## Caenorhabditis elegans sahd-1 – Deoxynucleoside triphosphate triphosphohydrolase sahd-1

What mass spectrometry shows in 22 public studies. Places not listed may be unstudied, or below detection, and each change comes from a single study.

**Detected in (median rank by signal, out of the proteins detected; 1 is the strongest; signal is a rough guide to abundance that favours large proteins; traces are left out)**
- young adult	no. 2100 of 5400 (1 study)
- intestine	no. 1400 of 2100 (1 study)
- gravid adult	no. 1800 of 3400 (1 study)
- whole organism	no. 2100 of 4500 (5 studies, 1400 to 2200)
- whole body	no. 2200 of 5100 (5 studies, 1100 to 3000)
- whole animal	no. 2100 of 4700 (4 studies, 1100 to 2800)
- L4 larva	no. 2800 of 6000 (1 study)

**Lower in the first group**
- whole daf-2(e1370) mutant Caenorhabditis elegans larvae | L3 larvae (exiting dauer) vs dauer larvae | quantified only in dauer (n=3)
- insoluble protein aggregates from Caenorhabditis elegans | day 6 vs day 0, wild type | 1.7× (n=3)
- whole adult C. elegans worms | daf-2(e1370) vs wild type, both at day 15 of adulthood | quantified only in WT day 15 (n=4)
- whole adult Caenorhabditis elegans worms fed E. coli HT115 | adult day 12 vs adult day 2, both control RNAi | 2.4× (n=5)
- whole 4-day-old adult Caenorhabditis elegans EG1285 unc-47p::GFP GABAergic reporter worms | 200 µg/mL silica nanoparticles vs water mock control | 2× (n=6)

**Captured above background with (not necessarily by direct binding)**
- antiserum co-immunoprecipitations from lysate of mixed-stage Caenorhabditis elegans worms | Sip1 pull-down vs pre-immune serum control, at 20 °C | quantified only in Sip1 20 °C (n=3)
- antiserum co-immunoprecipitations from lysate of mixed-stage Caenorhabditis elegans worms | Hsp16.2 pull-down vs pre-immune serum control, at 20 °C | quantified only in Hsp16.2 20 °C (n=3)

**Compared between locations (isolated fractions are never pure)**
- Caenorhabditis elegans | gonad vs intestine, tissue pooled from five worms | 2.4× lower (n=4)